Inositol phosphate

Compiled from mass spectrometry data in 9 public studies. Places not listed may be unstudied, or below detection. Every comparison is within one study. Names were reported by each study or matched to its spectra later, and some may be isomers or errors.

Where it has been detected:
blood serum (Homo sapiens) — 1 study
HEK293T cells (Homo sapiens) — 1 study
embryo (Hordeum vulgare) — 1 study
brain (Mus musculus) — 1 study
hindbrain (Mus musculus) — 1 study
liver (Mus musculus) — 1 study
leaf (Panicum maximum) — 1 study
liver (Rattus norvegicus) — 1 study
cultured cells (Saccharomyces cerevisiae) — 1 study

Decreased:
Saccharomyces cerevisiae cells grown in YPAD medium; rapamycin vs DMSO, gem1 knockout: 1.7x (n=4)